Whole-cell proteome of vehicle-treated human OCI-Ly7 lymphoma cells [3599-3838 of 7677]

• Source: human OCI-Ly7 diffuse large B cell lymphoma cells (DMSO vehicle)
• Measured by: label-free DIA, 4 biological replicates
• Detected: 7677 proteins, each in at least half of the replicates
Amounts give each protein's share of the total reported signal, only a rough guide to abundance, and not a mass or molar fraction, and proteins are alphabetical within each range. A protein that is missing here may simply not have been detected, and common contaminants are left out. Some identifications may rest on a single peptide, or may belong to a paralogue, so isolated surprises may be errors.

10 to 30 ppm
• AAGAB Alpha- and gamma-adaptin-binding protein p34
• ABHD11 sn-1-specific diacylglycerol lipase ABHD11
• ABT1 Activator of basal transcription 1
• ACOT8 Acyl-coenzyme A thioesterase 8
• ACP6 Lysophosphatidic acid phosphatase type 6
• ACTR10 Actin-related protein 10
• ADAM19 Disintegrin and metalloproteinase domain-containing protein 19
• AGFG1 Arf-GAP domain and FG repeat-containing protein 1
• AGPAT5 1-acyl-sn-glycerol-3-phosphate acyltransferase epsilon
• AKAP1 A-kinase anchor protein 1, mitochondrial
• AKAP9 A-kinase anchor protein 9
• ALKBH2 DNA oxidative demethylase ALKBH2
• AP1S2 AP-1 complex subunit sigma-2
• APOO MICOS complex subunit MIC26
• ARID2 AT-rich interactive domain-containing protein 2
• ARID3A AT-rich interactive domain-containing protein 3A
• ARL6IP4 ADP-ribosylation factor-like protein 6-interacting protein 4
• ATP13A1 Endoplasmic reticulum transmembrane helix translocase
• ATP1A3 Sodium/potassium-transporting ATPase subunit alpha-3
• ATP6V1D V-type proton ATPase subunit D
• ATRX Transcriptional regulator ATRX
• BACC1 BPTF-associated chromatin complex component 1
• BCAP29 B-cell receptor-associated protein 29
• BCL6 B-cell lymphoma 6 protein
• BNIP1 Vesicle transport protein SEC20
• BPNT2 Golgi-resident adenosine 3',5'-bisphosphate 3'-phosphatase
• BRAT1 Integrator complex assembly factor BRAT1
• C1orf174 UPF0688 protein C1orf174
• CCDC127 Coiled-coil domain-containing protein 127
• CCDC18 Coiled-coil domain-containing protein 18
• CCDC88C Protein Daple
• CDK13 Cyclin-dependent kinase 13
• CEP55 Centrosomal protein of 55 kDa
• CHAC2 Glutathione-specific gamma-glutamylcyclotransferase 2
• CIT Citron Rho-interacting kinase
• CKAP2L Cytoskeleton-associated protein 2-like
• CNOT7 CCR4-NOT transcription complex subunit 7
• COLGALT1 Procollagen galactosyltransferase 1
• COMMD7 COMM domain-containing protein 7
• COMMD9 COMM domain-containing protein 9
• CREB1 Cyclic AMP-responsive element-binding protein 1
• CSNK1D/CSNK1E Casein kinase I isoform delta
• DAZAP1 DAZ-associated protein 1
• DCTN6 Dynactin subunit 6
• DHX33 ATP-dependent RNA helicase DHX33
• DMAP1 DNA methyltransferase 1-associated protein 1
• DNAJC3 DnaJ homolog subfamily C member 3
• DNM3 Dynamin-3
• DNTTIP1 Deoxynucleotidyltransferase terminal-interacting protein 1
• DPF2 Zinc finger protein ubi-d4
• DPH5 Diphthine methyl ester synthase
• DST Dystonin
• ECD Protein ecdysoneless homolog
• EEF2K Eukaryotic elongation factor 2 kinase
• EHBP1L1 EH domain-binding protein 1-like protein 1
• EI24 Etoposide-induced protein 2.4 homolog
• EIF4ENIF1 Eukaryotic translation initiation factor 4E transporter
• ELF2/ELF1/ELF4 ETS-related transcription factor Elf-2
• ELP2 Elongator complex protein 2
• EMC4 ER membrane protein complex subunit 4
• EML2 Echinoderm microtubule-associated protein-like 2
• ENDOD1 Endonuclease domain-containing 1 protein
• EPS15 Epidermal growth factor receptor substrate 15
• ERCC1 DNA excision repair protein ERCC-1
• ERGIC2 Endoplasmic reticulum-Golgi intermediate compartment protein 2
• ERI1 3'-5' exoribonuclease 1
• EXOC5 Exocyst complex component 5
• EYA3 Protein phosphatase EYA3
• FAM111A Serine protease FAM111A
• FBXO38 F-box only protein 38
• FBXO5 F-box only protein 5
• FBXW11/BTRC F-box/WD repeat-containing protein 11
• FIS1 Mitochondrial fission 1 protein
• FLAD1 FAD synthase
• FNBP4 Formin-binding protein 4
• FPGS Folylpolyglutamate synthase, mitochondrial
• GATC Glutamyl-tRNA(Gln) amidotransferase subunit C, mitochondrial
• GBA1 Lysosomal acid glucosylceramidase
• GCLM Glutamate--cysteine ligase regulatory subunit
• GLRX5 Glutaredoxin-related protein 5, mitochondrial
• GLYR1 Cytokine-like nuclear factor N-PAC
• GOLT1B Vesicle transport protein GOT1B
• GON7 EKC/KEOPS complex subunit GON7
• GPAA1 GPI-anchor transamidase component GPAA1
• GPAT4 Glycerol-3-phosphate acyltransferase 4
• GTF3C4 General transcription factor 3C polypeptide 4
• GYS1 Glycogen [starch] synthase, muscle
• HAUS1 HAUS augmin-like complex subunit 1
• HAUS4 HAUS augmin-like complex subunit 4
• HEBP2 Heme-binding protein 2
• HGFAC Hepatocyte growth factor activator serine protease
• HSPA4L Heat shock 70 kDa protein 4L
• IGSF8 Immunoglobulin superfamily member 8
• INSR Insulin receptor
• INTS4 Integrator complex subunit 4
• IRAK4 Interleukin-1 receptor-associated kinase 4
• ITGAL Integrin alpha-L
• JAK1 Tyrosine-protein kinase JAK1
• KAT8 Histone acetyltransferase KAT8
• KCMF1 E3 ubiquitin-protein ligase KCMF1
• KLF16 Krueppel-like factor 16
• LSM1 U6 snRNA-associated Sm-like protein LSm1
• LUC7L Putative RNA-binding protein Luc7-like 1
• LYPLAL1 Lysophospholipase-like protein 1
• LYRM2 LYR motif-containing protein 2
• MAP3K7 Mitogen-activated protein kinase kinase kinase 7
• MAPK8 Mitogen-activated protein kinase 8
• MARK2 Serine/threonine-protein kinase MARK2
• METTL3 N(6)-adenosine-methyltransferase catalytic subunit METTL3
• MFN2 Mitofusin-2
• MGMT Methylated-DNA--protein-cysteine methyltransferase
• MICAL2 [F-actin]-monooxygenase MICAL2
• MPI Mannose-6-phosphate isomerase
• MRM1 rRNA methyltransferase 1, mitochondrial
• MTCL1 Microtubule cross-linking factor 1
• MTFP1 Mitochondrial fission process protein 1
• MTHFS 5-formyltetrahydrofolate cyclo-ligase
• MYO1C Unconventional myosin-Ic
• MYO5A Unconventional myosin-Va
• NARS2 Asparaginyl-tRNA synthetase
• NCEH1 Neutral cholesterol ester hydrolase 1
• NDFIP1 NEDD4 family-interacting protein 1
• NDUFB9 NADH dehydrogenase [ubiquinone] 1 beta subcomplex subunit 9
• NFATC1 Nuclear factor of activated T-cells, cytoplasmic 1
• NFKBIA NF-kappa-B inhibitor alpha
• NFKBIB NF-kappa-B inhibitor beta
• NME6 Nucleoside diphosphate kinase 6
• NSMCE1 Non-structural maintenance of chromosomes element 1 homolog
• NUDT8 Mitochondrial coenzyme A diphosphatase NUDT8
• OSBPL7 Oxysterol-binding protein-related protein 7
• P0DOX6 Immunoglobulin mu heavy chain
• PALD1 Paladin
• PAPOLG Poly(A) polymerase gamma
• PAWR PRKC apoptosis WT1 regulator protein
• PDIA5 Protein disulfide-isomerase A5
• PDXDC1/PDXDC2P Pyridoxal-dependent decarboxylase domain-containing protein 1
• PEX6 Peroxisomal ATPase PEX6
• PIK3CD Phosphatidylinositol 4,5-bisphosphate 3-kinase catalytic subunit delta isoform
• PLCL2 Inactive phospholipase C-like protein 2
• POGK Pogo transposable element with KRAB domain
• POM121/POM121C Nuclear envelope pore membrane protein POM 121
• POP4 Ribonuclease P protein subunit p29
• PRKACA cAMP-dependent protein kinase catalytic subunit alpha
• PRRC2B Protein PRRC2B
• PTPRS/PTPRF/PTPRD Receptor-type tyrosine-protein phosphatase S
• PTTG1/PTTG2 Securin
• PXK PX domain-containing protein kinase-like protein
• PXMP2 Peroxisomal membrane protein 2
• QPCTL Glutaminyl-peptide cyclotransferase-like protein
• QSOX2 Sulfhydryl oxidase 2
• RAB39B Ras-related protein Rab-39B
• RABL3 Rab-like protein 3
• RASAL1 RasGAP-activating-like protein 1
• RBCK1 RanBP-type and C3HC4-type zinc finger-containing protein 1
• RBM38/RBM24 RNA-binding protein 38
• RCAN3 Calcipressin-3
• RCOR1/RCOR3 REST corepressor 1
• RFK Riboflavin kinase
• RIMOC1 RAB7A-interacting MON1-CCZ1 complex subunit 1
• RINT1 RAD50-interacting protein 1
• RNF214 RING finger protein 214
• RNGTT mRNA-capping enzyme
• RSRC1 Serine/Arginine-related protein 53
• RWDD1 RWD domain-containing protein 1
• SAMD1 Sterile alpha motif domain-containing protein 1
• SCAMP4 Secretory carrier-associated membrane protein 4
• SCYL1 N-terminal kinase-like protein
• SDF4 45 kDa calcium-binding protein
• SDR39U1 Epimerase family protein SDR39U1
• SEC24A Protein transport protein Sec24A
• SEC24B Protein transport protein Sec24B
• SEMA4A Semaphorin-4A
• SGPP1 Sphingosine-1-phosphate phosphatase 1
• SHCBP1 SHC SH2 domain-binding protein 1
• SIGMAR1 Sigma non-opioid intracellular receptor 1
• SIPA1 Signal-induced proliferation-associated protein 1
• SIRT1 NAD-dependent protein deacetylase sirtuin-1
• SKIC2 Superkiller complex protein 2
• SLAIN2 SLAIN motif-containing protein 2
• SLC12A2 Solute carrier family 12 member 2
• SLC27A4 Long-chain fatty acid transport protein 4
• SLC35B2 Adenosine 3'-phospho 5'-phosphosulfate transporter 1
• SLC4A2 Anion exchange protein 2
• SLC4A7 Sodium bicarbonate cotransporter 3
• SLX9 Ribosome biogenesis protein SLX9 homolog
• SMAD3/SMAD2 Mothers against decapentaplegic homolog 3
• SMAD4 Mothers against decapentaplegic homolog 4
• SMAD5/SMAD1 Mothers against decapentaplegic homolog 5
• SMCO4 Single-pass membrane and coiled-coil domain-containing protein 4
• SMG1 Serine/threonine-protein kinase SMG1
• SNIP1 Smad nuclear-interacting protein 1
• SNTB2 Beta-2-syntrophin
• SOX2 Transcription factor SOX-2
• SP140L/SP100 Nuclear body protein SP140-like protein
• SPG21 Maspardin
• SREK1 Splicing regulatory glutamine/lysine-rich protein 1
• SYF2 Pre-mRNA-splicing factor SYF2
• TACC3 Transforming acidic coiled-coil-containing protein 3
• TAF9/TAF9B Transcription initiation factor TFIID subunit 9
• TBCD Tubulin-specific chaperone D
• TGFBR2 TGF-beta receptor type-2
• THNSL1 Threonine synthase-like 1
• TLK1/TLK2 Serine/threonine-protein kinase tousled-like 1
• TMEM11 Transmembrane protein 11, mitochondrial
• TMEM192 Transmembrane protein 192
• TMEM209 Transmembrane protein 209
• TMF1 TATA element modulatory factor
• TMX3 Protein disulfide-isomerase TMX3
• TOR1AIP1 Torsin-1A-interacting protein 1
• TOX4/TOX3 TOX high mobility group box family member 4
• TRAFD1 TRAF-type zinc finger domain-containing protein 1
• TRAPPC5 Trafficking protein particle complex subunit 5
• TRMT13 tRNA:m(4)X modification enzyme TRM13 homolog
• TSEN2 tRNA-splicing endonuclease subunit Sen2
• TSPO Translocator protein
• TTC9 Tetratricopeptide repeat protein 9A
• TWF1 Twinfilin-1
• UBE2A Ubiquitin-conjugating enzyme E2 A
• UBE2Q1 Ubiquitin-conjugating enzyme E2 Q1
• UBE4B Ubiquitin conjugation factor E4 B
• UBFD1 Ubiquitin domain-containing protein UBFD1
• UBN1 Ubinuclein-1
• UNG Uracil-DNA glycosylase
• USF2 Upstream stimulatory factor 2
• USP24 Ubiquitin carboxyl-terminal hydrolase 24
• UTP11 Probable U3 small nucleolar RNA-associated protein 11
• VAMP2/VAMP3 Vesicle-associated membrane protein 2
• VAMP7 Vesicle-associated membrane protein 7
• VPS16 Vacuolar protein sorting-associated protein 16 homolog
• WDR26 WD repeat-containing protein 26
• WEE1 Wee1-like protein kinase
• YRDC Threonylcarbamoyl-AMP synthase
• YTHDF1 YTH domain-containing family protein 1
• ZC3H7B Zinc finger CCCH domain-containing protein 7B
• ZFP62 Zinc finger protein 62 homolog
• ZNF281 Zinc finger protein 281
• ZNF316 Zinc finger protein 316
• ZNF48 Zinc finger protein 48
• ZNF93/ZNF92/ZNF431 Zinc finger protein 93
• ZNHIT6 Box C/D snoRNA protein 1